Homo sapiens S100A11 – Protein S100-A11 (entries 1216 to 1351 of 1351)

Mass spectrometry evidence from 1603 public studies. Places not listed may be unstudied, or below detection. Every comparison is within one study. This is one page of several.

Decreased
• human HEK293T cells; ATP5PD knockout vs wild type: 1.7× (n=3)
• human HEK293T cells; MG132 vs DMSO in cysteine-free medium: 1.6× (n=4)
• human HepG2 hepatoma cells; acetaminophen vs DMSO vehicle: 1.6× (n=3)
• secretome (conditioned medium) of human Huh-7 cells; 5 uM alpha-amanitin (24 h) vs DMSO control: 1.6× (n=2)
• H9 human embryonic stem cells differentiating into induced neurons by NGN2 induction; day 1 vs day 0 of neuronal differentiation: 1.8× (n=2)
• H9 human embryonic stem cells differentiating into induced neurons by NGN2 induction; day 2 vs day 0 of neuronal differentiation: 2.5× (n=2)
• H9 human embryonic stem cells differentiating into induced neurons by NGN2 induction; day 4 vs day 0 of neuronal differentiation: 2.5× (n=2)
• H9 human embryonic stem cells differentiating into induced neurons by NGN2 induction; day 6 vs day 0 of neuronal differentiation: 1.9× (n=2)
• day-12 induced neurons derived from human H9 embryonic stem cells; ATG12 knockout vs wild type: 1.6× (n=3)
• human iPSC-derived NGN2-induced glial-free excitatory neurons (igNeurons) differentiated from iPSCs; 9 days of differentiation vs undifferentiated iPSCs: 2.2× (n=3)
• human iPSC-derived NGN2-induced glial-free excitatory neurons (igNeurons) differentiated from iPSCs; day 15 vs day 9 of differentiation: 3.5× (n=3)
• human iPSC-derived NGN2-induced glial-free excitatory neurons (igNeurons) differentiated from iPSCs; day 21 vs day 15 of differentiation: 1.7× (n=3)
• human iPSC-derived NGN2-induced glial-free excitatory neurons (igNeurons) differentiated from iPSCs; day 40 neurons vs undifferentiated iPSCs: 84× (n=3)
• human iPSC-derived cells carrying doxycycline-inducible NGN2, cultured feeder-free; day 7 of neuronal induction vs undifferentiated iPSCs: 2.1× (n=3)
• human iPSC-derived cells carrying doxycycline-inducible NGN2, cultured feeder-free; day 14 of neuronal induction vs undifferentiated iPSCs: 7× (n=3)
• human induced pluripotent stem cells 201B7 vs human dermal fibroblasts HDF1388 in culture; iPSC 201B7 vs parental dermal fibroblasts: 4.9× (n=3)
• infrarenal abdominal aorta tissue from human adults; aneurysm tissue without thrombus vs control aorta: 1.6× (n=5)
• human iPSC-derived cardiomyocytes; day 60 vs day 5 of maturation, wild type: 3.1× (n=3)
• human KOLF2.1J iPSCs differentiated into neurons in culture; day 7 of neuronal differentiation vs undifferentiated iPSCs: 3.3× (n=5)
• human NGN3-inducible iPSC-derived neurons (NGN3m line) differentiated in culture; day 5 vs day 3 of doxycycline-induced NGN3 differentiation: 1.6× (n=3)
• human Ff-I01 iPSCs differentiated into hepatocyte-like cells in 2D culture; day 11 of differentiation vs day 0 iPSCs: 1.4× (n=3)
• human Ff-I01 iPSCs differentiated into hepatocyte-like cells in 2D culture; day 13 of differentiation vs day 0 iPSCs: 1.6× (n=3)
• human Ff-I01 iPSCs differentiated into hepatocyte-like cells in 2D culture; day 17 of differentiation vs day 0 iPSCs: 3.3× (n=2)
• human K562 cells stably transduced with a lentiviral vector; LIN28A overexpression vs empty vector: 1.3× (n=3)
• human KM-12 colorectal cancer cells; 100 nM CG-428 (2 h) vs DMSO: 1.7× (n=3)
• immortalized human KM155C25 skeletal muscle satellite cells; differentiation day 3 (72 h) vs proliferating myoblasts (day -1): 1.6× (n=3)
• immortalized human KM155C25 skeletal muscle satellite cells; differentiation day 4 (96 h) vs proliferating myoblasts (day -1): 1.6× (n=3)
• fresh-frozen tumour tissue from patients with liver or bile duct cancers; hepatocellular carcinoma vs intrahepatic cholangiocarcinoma on normal liver: 5.2× (n=6)
• human LNCaP prostate cancer cells grown as 3D organoids in matrix; bicalutamide-resistant vs parental: 1.8× (n=4)
• human LNCaP prostate cancer cells grown as 3D organoids in matrix; apalutamide-resistant vs parental: 1.8× (n=4)
• human LNCaP prostate cancer cells vs human RWPE-1 benign prostate epithelial cells; LNCaP prostate cancer cells vs benign RWPE-1 cells, both in MEM: 2.3× (n=3)
• early-stage non-small cell lung cancer tumours; large cell neuroendocrine carcinoma vs adenocarcinoma: 1.7× (n=10)
• human LX2 hepatic stellate cells; A-83-01 vs no inhibitor, both with TGFb: 1.6× (n=3)
• human LX2 hepatic stellate cells; 25% cell-free amniotic fluid vs none, both with TGFb: 1.9× (n=3)
• human MCF7 breast cancer cells; co-culture with MDA-MB-231 cells (24 h, Transwell) vs culture alone: 1.6× (n=3)
• human MCF-7 breast cancer cells FACS-sorted from 3D spheroids; co-culture with neural progenitor cells vs spheroids alone: 3× (n=4)
• human MCF7 breast cancer cells; long-term estrogen deprivation vs parental regular medium: 1.6× (n=3)
• human MDA-MB-231 breast cancer cells; BMH-21 (18 h) vs untreated: 1.7× (n=5)
• human MDA-MB-231 breast cancer cells vs human MCF-10A breast epithelial cells; MDA-MB-231 triple-negative breast cancer cells vs non-tumorigenic MCF-10A cells: 2.5× (n=9)
• human MM.1S multiple myeloma cells; pomalidomide (24 h) vs DMSO: 1.5× (n=2)
• human MM.1S multiple myeloma cells; palbociclib (24 h) vs DMSO: 1.4× (n=2)
• human MM.1S multiple myeloma cells; YKL-06-102 (24 h) vs DMSO: 1.4× (n=2)
• human iPSC-derived patterned motor neurons; differentiation time point 10 vs time point 1: 6.4× (n=2)
• human NCI-H510 small cell lung cancer cells with doxycycline-inducible ONECUT2; ONECUT2 induction with doxycycline vs uninduced: 2.3× (n=4)
• 3D neural stem cell spheroids derived from human SBAD2 iPSCs by neural induction vs human SBAD2 induced pluripotent stem cells; day 21 neural stem cells vs day 0 iPSCs: quantified only in hiPSC D0 (n=5)
• laser-microdissected cells from formalin-fixed prostate tissue of a patient with signet ring cell carcinoma; signet ring carcinoma cells vs non-cancerous epithelial cells: 1.5× (n=3)
• human ReNcell neural stem cells differentiated into neurons; day 8 vs day 0 of neuronal induction, 3D culture: 1.4× (n=2)
• human ReNcell neural stem cells differentiated into neurons; day 18 vs day 0 of neuronal induction, 3D culture: 1.8× (n=2)
• human RPE1 cells arrested in G1 with palbociclib; enlarged cells vs contact-inhibited cells, both in palbociclib for 6 days: 1.3× (n=3)
• human SH-SY5Y neuroblastoma cells; differentiated vs undifferentiated, wild type: 1.8× (n=3)
• human SH-SY5Y neuroblastoma cells; retinoic acid in 3% FBS for 6 days vs undifferentiated: 3.5× (n=3)
• formalin-fixed paraffin-embedded soft tissue sarcoma tumours from patients; synovial sarcoma vs undifferentiated pleomorphic sarcoma: 2.1× (n=8)
• human pluripotent stem cells differentiating into cerebral organoids; 1 day vs 0 min of differentiation: 1.4× (n=4)
• human pluripotent stem cells differentiating into cerebral organoids; 4 days vs 0 min of differentiation: 1.9× (n=4)
• human pluripotent stem cells differentiating into cerebral organoids; 8 days vs 0 min of differentiation: 2.2× (n=4)
• tear fluid collected on Schirmer strips from human adults; Sjögren's syndrome dry eye vs healthy subjects: 7.3× (n=6)
• extracellular vesicles from human U266 multiple myeloma cells vs extracellular vesicles from human MM.1s multiple myeloma cells; U266 EVs vs MM.1s EVs: 96× (n=3)
• culture supernatant of human U937 cells; TNF plus Smac mimetic plus IDN-6556 (3 h) vs untreated: 2.8× (n=4)

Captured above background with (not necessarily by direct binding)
• synthetic peptide pull-downs from human A375 melanoma cell lysate; RUNX1 Leu276 peptide pull-down vs beads only: 3× (n=3)
• neutravidin pull-downs of biotinylated proteins from human adipocytes differentiated in culture from adipose-derived progenitor cells; PLIN1-APEX2 labeling vs negative control without H2O2, both with forskolin: quantified only in PLIN1 Fsk (n=3)
• anti-FLAG pull-downs from human cells expressing FLAG-tagged constructs; RP11-433J24.5 microprotein pull-down vs FLAG control: 14× (n=3)
• extracellular vesicles from primary human dermal fibroblasts cultured in serum-free medium vs conditioned medium of primary human dermal fibroblasts cultured in serum-free medium; extracellular vesicles vs conditioned medium: 7.8× (n=3)
• streptavidin pull-downs of biotinylated nuclear proteins from human HCT116 cells; RBM42-APEX2 pull-down vs parental control without APEX2, both etoposide-treated: quantified only in RBM42-APEX2 etoposide (n=3)
• immunoprecipitates from human HCT116 cells with the wild-type HUWE1 cysteine re-introduced at the endogenous locus; HUWE1 pull-down vs IgG control, HUWE1-WT cells: quantified only in WT HUWE1 IP (n=3)
• streptavidin pull-downs of probe-labelled HEK293 cell lysate; alkyne probe ABP816 pull-down vs DMSO: quantified only in Probe ABP816 (n=3)
• streptavidin pull-downs of probe-labelled HEK293 cell lysate; alkyne probe ABP865 pull-down vs DMSO: quantified only in Probe ABP865 (n=3)
• Strep-Tactin pull-downs from human HEK293T cell lysate; ubiquitin pull-down vs empty beads: 19× (n=3)
• anti-FLAG pull-downs from human HKE3 cells; FLAG-SOCS1 pull-down vs empty vector pull-down: 3.4× (n=6)
• human L3.6pl pancreatic cancer cells; 3D spheroids (tumor-initiating cell enriched) vs 2D culture: 1.3× (n=2)
• human L3.6sl pancreatic cancer cells; 3D spheroids (tumor-initiating cell enriched) vs 2D culture: 1.3× (n=2)
• anti-FLAG pull-downs from human MDA-MB-231 cells; Flag-UBL3 pull-down vs Flag empty vector: 9.1× (n=3)
• streptavidin pull-downs from human cells with doxycycline-induced NRAS Q61R expression after 14 days of senescence induction; 673A-Ald probe pull-down vs DMSO no-probe control: 2.5× (n=4)
• primary high-grade serous ovarian cancer cells derived from patient ascites and cultured ex vivo; 3D spheres enriched for cancer stem cells vs adherent 2D culture: 1.8× (n=10)
• anti-FLAG pull-downs from human RCC4 cells; Flag-VHL pull-down vs control pull-down: 2.2× (n=3)
• anti-gH immunoprecipitates from human TIME microvascular endothelial cells; anti-gH IP of cells with wild-type gO virions vs uninfected cells: quantified only in WT virions (n=3)

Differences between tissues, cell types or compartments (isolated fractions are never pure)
• Homo sapiens; embryonal carcinoma cells vs foreskin fibroblasts: 2.5× lower (n=3)
• Homo sapiens A549 cells; late vs early endosomes, infected without amphotericin B: 1.7× higher (n=3)
• Homo sapiens extracellular vesicles; adipocyte-fraction EVs vs stromal vascular fraction EVs: 3.5× lower (n=11)
• Homo sapiens culture medium; amniotic mesenchymal stem cell medium vs amniotic epithelial cell medium: 2.5× lower (n=3)
• guanidine-HCl extracts of thoracic aortic aneurysm tissue from patients; heparin cation exchange peak vs protein extract: 5× lower (n=4)
• Homo sapiens ascites; EV-rich SEC fraction vs bulk protein SEC fraction: 9.5× higher (n=12)
• archival FFPE triple-negative breast cancer tissue, laser-microdissected cellular neighborhoods; immune-enriched vs tumor-enriched cellular neighborhood: 1.6× higher (n=4)
• Homo sapiens cardiac progenitor cells extracellular vesicles; P2 subpopulation vs unfractionated bulk sEVs: 1.9× lower (n=4)
• small extracellular vesicles from human cardiac progenitor cell cultures, SEC-separated; P1 vs P2 subpopulation: 1.8× higher (n=4)
• FACS-sorted T cell populations from peripheral blood of healthy adult volunteers; MAIT cells vs non-MAIT CD3+ T cells: 1.7× higher (n=3)
• FACS-sorted T cell populations from peripheral blood of healthy adult volunteers; MAIT cells vs non-MAIT CD8+ T cells: 2.1× higher (n=3)
• Homo sapiens CD4+ T cells; nucleus vs cytosol, resting cells: 6.7× lower (n=3)
• Homo sapiens CD4+ T cells; membrane/organelle fraction vs cytosol, resting cells: 4.2× lower (n=3)
• Homo sapiens; CD8+ T cells vs B cells: 3.4× higher (n=4)
• cortical brain tissue of healthy adult humans; isolated cerebral vessels vs bulk cortical tissue: 8.4× higher (n=4)
• Homo sapiens; cultured fibroblasts vs cultured keratinocytes: 6.3× lower (n=5)
• Homo sapiens; embryonic stem cells vs foreskin fibroblasts: 7.7× lower (n=3)
• laser-capture microdissected formalin-fixed lung tissue from humans; epithelium overlying fibroblastic foci vs IPF alveoli: 1.5× higher (n=11)
• Homo sapiens; fibroblasts vs iPSCs: 9.5× higher (n=3)
• Homo sapiens; foreskin fibroblasts vs H9 embryonic stem cells: 4.5× higher (n=3)
• Homo sapiens; foreskin fibroblasts vs HS980 embryonic stem cells: 5.5× higher (n=3)
• Homo sapiens foreskin fibroblasts; nuclear vs cytoplasmic fraction, mock-infected: 12× lower (n=3)
• Homo sapiens; tumor cell regions vs cancer-associated fibroblast regions: 1.8× higher (n=3)
• Homo sapiens HEK293F cells; nuclear fraction vs cytoplasmic fraction: quantified only in cytoplasm input (n=4)
• Homo sapiens; HepG2 cells vs PH5CH hepatocytes: 6.4× lower (n=3)
• Homo sapiens; HT-29 cells vs iPSCs: 6.6× higher (n=3)
• Homo sapiens; Huh-7 Lunet hepatoma cells vs HEK293 cells: 2.9× higher (n=4)
• Homo sapiens; HUVECs vs iPSCs: 11× higher (n=3)
• Homo sapiens; KURAMOCHI vs OVSAHO cells: 1.6× higher (n=6)
• Homo sapiens; KURAMOCHI vs NIHOVCAR3 cells: 3.1× higher (n=6)
• Homo sapiens; KURAMOCHI vs CAOV3 cells: 2.2× higher (n=6)
• Homo sapiens; low-density vs normal-density neutrophils, both from G-CSF-treated donors: 3× lower (n=6)
• Homo sapiens; low-density vs normal-density neutrophils, both after surgery: 2.4× lower (n=4)
• Homo sapiens; MCF-7 vs HEK293 cells: 11× higher (n=3)
• Homo sapiens extracellular vesicles; MDA-MB-231 exosomes vs MCF7 exosomes: 2.4× higher (n=4)
• Homo sapiens; monocytes vs CD8+ T cells: 3.4× higher (n=4)
• serum-free conditioned medium of human MRC5 lung fibroblasts; extracellular vesicle fraction vs soluble factor fraction: 2.4× higher (n=5)
• Homo sapiens; PC3 vs 22RV1 cells, both vehicle controls in full medium: 2.8× lower (n=2)
• Homo sapiens prefrontal cortex; large EVs vs small EVs, both from non-demented controls: 2.6× lower (n=3, technical repeats)
• Homo sapiens; regulatory T cells vs conventional CD4+ T cells: 1.5× higher (n=3)
• Homo sapiens; RKO cells vs iPSCs: 2.2× higher (n=3)
• human SW480 colorectal cancer cells; small extracellular vesicles vs cell lysate: 2× higher (n=3)
• human SW480 colorectal cancer cells; large extracellular vesicles vs cell lysate: 2.2× higher (n=3)
• human SW480 colorectal cancer cells; small membrane-bound remnants vs cell lysate: 1.7× higher (n=3)
• human SW620 colorectal cancer cells; small extracellular vesicles vs cell lysate: 3.2× higher (n=3)
• human SW620 colorectal cancer cells; large extracellular vesicles vs cell lysate: 3.2× higher (n=3)
• human SW620 colorectal cancer cells; small membrane-bound remnants vs cell lysate: 2.2× higher (n=3)
• Homo sapiens; U-937 cells vs Jurkat cells: 3.2× higher (n=3, technical repeats)

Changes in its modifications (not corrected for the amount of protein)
• K103 acetylation (P31949): human HAP1 cells; catalytically inactive HDAC2 transgene vs wild type: 1.9× higher (n=3)
• K103 acetylation (P31949): human HAP1 cells; HDAC3 knockout with catalytically inactive HDAC3 vs wild type: 2.4× higher (n=3)
• K3 acetylation (P31949): human HAP1 cells; MS-275 (3 µM, 24 h) vs untreated: 1.6× higher (n=3)
• K55 ubiquitination (GlyGly-Lys) (P31949): human A549-ACE2 cells; SARS-CoV-2 infection (24 h) vs mock: 1.9× higher (n=4)
• K55 acetylation (P31949): human HAP1 cells; HDAC3 knockout with catalytically inactive HDAC3 vs wild type: 1.8× higher (n=3)
• S41 phosphorylation (P31949): human ML-1 cells; 10% serum (10 min) vs untreated: 3.8× higher (n=4)
• S5 phosphorylation (P31949): human OE19 oesophageal adenocarcinoma cells; lapatinib (24 h) vs DMSO: 2.2× lower (n=3)
• S5 phosphorylation (P31949): human RPE-1 retinal pigment epithelial cells; DYRK1A(WT)-SFB overexpression vs parental: 1.6× higher (n=4)
• S6 phosphorylation (P31949): human cardiac myocytes (HCM) in culture; 10% serum (10 min) vs untreated: 2.3× higher (n=4)
• S6 phosphorylation (P31949): human pluripotent stem cells differentiating into cerebral organoids; 1 day vs 0 min of differentiation: 1.6× lower (n=4)
• S6 phosphorylation (P31949): human pluripotent stem cells differentiating into cerebral organoids; 4 days vs 0 min of differentiation: 2× lower (n=4)
• S6 phosphorylation (P31949): human pluripotent stem cells differentiating into cerebral organoids; 8 days vs 0 min of differentiation: 1.6× lower (n=4)
• Y30 phosphorylation (P31949): human H1975 lung adenocarcinoma cells; osimertinib-resistant AZR4 vs sensitive parental, both DMSO-treated: 2× lower (n=3)